PA2602 (3-mercaptopropionate dioxygenase) in Pseudomonas aeruginosa

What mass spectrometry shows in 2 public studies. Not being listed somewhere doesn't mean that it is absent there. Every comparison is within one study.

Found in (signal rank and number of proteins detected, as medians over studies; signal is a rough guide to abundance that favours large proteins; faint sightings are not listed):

  cultured cells — no. 2600 of 4100 (1 study)

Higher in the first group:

  oxaborole-resistant mutant 5 vs wild type, in Pseudomonas aeruginosa cultured in LB medium to early stationary phase: quantified only in Mutant 5 (n=4)
  oxaborole-resistant mutant 10 vs wild type, in Pseudomonas aeruginosa cultured in LB medium to early stationary phase: quantified only in Mutant 10 (n=4)
  oxaborole-resistant mutant 11 vs wild type, in Pseudomonas aeruginosa cultured in LB medium to early stationary phase: quantified only in Mutant 11 (n=4)